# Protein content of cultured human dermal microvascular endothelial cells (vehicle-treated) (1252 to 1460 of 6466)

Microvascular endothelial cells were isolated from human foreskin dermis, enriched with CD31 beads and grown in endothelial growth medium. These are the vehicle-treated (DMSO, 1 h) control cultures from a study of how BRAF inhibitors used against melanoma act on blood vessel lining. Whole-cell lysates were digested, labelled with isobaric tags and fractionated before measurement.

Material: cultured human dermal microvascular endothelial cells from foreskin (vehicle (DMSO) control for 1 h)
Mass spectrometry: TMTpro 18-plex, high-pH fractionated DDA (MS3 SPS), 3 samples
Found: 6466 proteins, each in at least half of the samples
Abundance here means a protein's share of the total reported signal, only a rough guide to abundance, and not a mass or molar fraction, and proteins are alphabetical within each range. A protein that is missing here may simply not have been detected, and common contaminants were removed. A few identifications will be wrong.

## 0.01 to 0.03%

| Symbol | Protein id |
| --- | --- |
| ABCD3 | P28288 |
| ABCF3 | Q9NUQ8 |
| ACAT2 | Q9BWD1 |
| ACBD3 | Q9H3P7 |
| ACOX3 | O15254 |
| ACSL3 | O95573 |
| AGK | Q53H12 |
| AGL | P35573 |
| AHCTF1 | Q8WYP5 |
| APEH | P13798 |
| APLP2 | Q06481 |
| ARFGEF1 | Q9Y6D6 |
| ARHGEF10 | O15013 |
| ARHGEF2 | Q92974 |
| ARMCX3 | Q9UH62 |
| ASAP1 | Q9ULH1 |
| ASL | P04424 |
| ATP13A1 | Q9HD20 |
| ATP5IF1 | Q9UII2 |
| ATP5PD | O75947 |
| ATXN10 | Q9UBB4 |
| BAIAP2 | Q9UQB8 |
| BCR | P11274 |
| BICD2 | Q8TD16 |
| BMS1 | Q14692 |
| C1QBP | Q07021 |
| CAPNS1 | P04632 |
| CAT | P04040 |
| CCAR1 | Q8IX12 |
| CDC23 | Q9UJX2 |
| CDH5 | P33151 |
| CEMIP2 | Q9UHN6 |
| CHMP4B | Q9H444 |
| CIAPIN1 | Q6FI81 |
| CIRBP | Q14011 |
| COG7 | P83436 |
| COPE | O14579 |
| COPG2 | Q9UBF2 |
| COPS2 | P61201 |
| COPZ1 | P61923 |
| CPSF2 | Q9P2I0 |
| CRAT | P43155 |
| CRK | P46108 |
| CRYZ | Q08257 |
| CSNK2A2 | P19784 |
| CSRP1 | P21291 |
| CSTF2T | Q9H0L4 |
| CTNNBL1 | Q8WYA6 |
| CWF19L1 | Q69YN2 |
| CYP20A1 | Q6UW02 |
| DDX27 | Q96GQ7 |
| DERA | Q9Y315 |
| DIDO1 | Q9BTC0 |
| DIP2B | Q9P265 |
| DIS3 | Q9Y2L1 |
| DNAJC3 | Q13217 |
| DNAJC9 | Q8WXX5 |
| DRG2 | P55039 |
| DTYMK | P23919 |
| EFHD2 | Q96C19 |
| EIF1 | P41567 |
| EIF2B1 | Q14232 |
| EIF3D | O15371 |
| EIF3H | O15372 |
| EIF4A2 | Q14240 |
| EIF4B | P23588 |
| EPHA2 | P29317 |
| ERLIN1 | O75477 |
| ERO1A | Q96HE7 |
| EXOC1 | Q9NV70 |
| FAHD1 | Q6P587 |
| FAM114A2 | Q9NRY5 |
| FBL | P22087 |
| FTO | Q9C0B1 |
| G3BP2 | Q9UN86 |
| GALK1 | P51570 |
| GALNT7 | Q86SF2 |
| GCLM | P48507 |
| GIMAP4 | Q9NUV9 |
| GNAS | Q5JWF2 |
| GOLGA2 | Q08379 |
| GRB2 | P62993 |
| GSTM3 | P21266 |
| HERC4 | Q5GLZ8 |
| HMGN1 | P05114 |
| HMOX1 | P09601 |
| HNRNPA1 | P09651 |
| HNRNPA3 | P51991 |
| HOMER3 | Q9NSC5 |
| HSD17B10 | Q99714 |
| HSD17B12 | Q53GQ0 |
| IGF2R | P11717 |
| IL6ST | P40189 |
| IST1 | P53990 |
| KHDRBS1 | Q07666 |
| KNTC1 | P50748 |
| LMAN1 | P49257 |
| LRRC8A | Q8IWT6 |
| LRSAM1 | Q6UWE0 |
| MAN2B1 | O00754 |
| MAPRE2 | Q15555 |
| MAT2B | Q9NZL9 |
| ME2 | P23368 |
| MRE11 | P49959 |
| MRPL12 | P52815 |
| MSH6 | P52701 |
| NBAS | A2RRP1 |
| NCK1 | P16333 |
| NDUFS3 | O75489 |
| NF2 | P35240 |
| NFIB | O00712 |
| NFKB1 | P19838 |
| NME1 | P15531 |
| NME2P1 | O60361 |
| NMT2 | O60551 |
| NOL11 | Q9H8H0 |
| NOS3 | P29474 |
| NOVA2 | Q9UNW9 |
| NUCKS1 | Q9H1E3 |
| NUMB | P49757 |
| NUP160 | Q12769 |
| NUP214 | P35658 |
| NXF1 | Q9UBU9 |
| OCRL | Q01968 |
| PCMT1 | P22061 |
| PCYOX1 | Q9UHG3 |
| PDLIM4 | P50479 |
| PDXDC1 | Q6P996 |
| PFDN1 | O60925 |
| PIK3R4 | Q99570 |
| POFUT1 | Q9H488 |
| POGLUT3 | Q7Z4H8 |
| PPP1R9B | Q96SB3 |
| PPP2R2A | P63151 |
| PPP3CA | Q08209 |
| PRP4K | Q13523 |
| PRPS1 | P60891 |
| PSAT1 | Q9Y617 |
| PSMC4 | P43686 |
| PSME4 | Q14997 |
| PYCR2 | Q96C36 |
| RAB10 | P61026 |
| RAB27A | P51159 |
| RAP1B | P61224 |
| RAP2B | P61225 |
| RBM39 | Q14498 |
| RBM8A | Q9Y5S9 |
| RCC2 | Q9P258 |
| RFTN1 | Q14699 |
| RINT1 | Q6NUQ1 |
| RPL18 | Q07020 |
| RPL19 | P84098 |
| RPL22 | P35268 |
| RPL27A | P46776 |
| RPL32 | P62910 |
| RPL34 | P49207 |
| RPS12 | P25398 |
| RPS15 | P62841 |
| RPS5 | P46782 |
| RRS1 | Q15050 |
| S100A10 | P60903 |
| S100A13 | Q99584 |
| SARNP | P82979 |
| SART1 | O43290 |
| SART3 | Q15020 |
| SEC24C | P53992 |
| SERPINB1 | P30740 |
| SERPINB8 | P50452 |
| SETD7 | Q8WTS6 |
| SH3GLB2 | Q9NR46 |
| SHTN1 | A0MZ66 |
| SKIC8 | Q9GZS3 |
| SLC12A2 | P55011 |
| SMCHD1 | A6NHR9 |
| SNCG | O76070 |
| SNRPA | P09012 |
| SNRPA1 | P09661 |
| SNX9 | Q9Y5X1 |
| SOD1 | P00441 |
| SPART | Q8N0X7 |
| SRPRB | Q9Y5M8 |
| SRRM2 | Q9UQ35 |
| STAM | Q92783 |
| STAU1 | O95793 |
| STK24 | Q9Y6E0 |
| SUN2 | Q9UH99 |
| SYMPK | Q92797 |
| SYNE1 | Q8NF91 |
| SYNPO | Q8N3V7 |
| TEX10 | Q9NXF1 |
| THOC5 | Q13769 |
| TMEM109 | Q9BVC6 |
| TMF1 | P82094 |
| TWF2 | Q6IBS0 |
| TXNL1 | O43396 |
| UBA3 | Q8TBC4 |
| UBE2M | P61081 |
| UFD1 | Q92890 |
| UQCRC1 | P31930 |
| USP39 | Q53GS9 |
| UTP4 | Q969X6 |
| VCPIP1 | Q96JH7 |
| VPS16 | Q9H269 |
| VPS39 | Q96JC1 |
| WDR75 | Q8IWA0 |
| ZC3H11A | O75152 |
| ZC3H7B | Q9UGR2 |
| ZPR1 | O75312 |
| ZZEF1 | O43149 |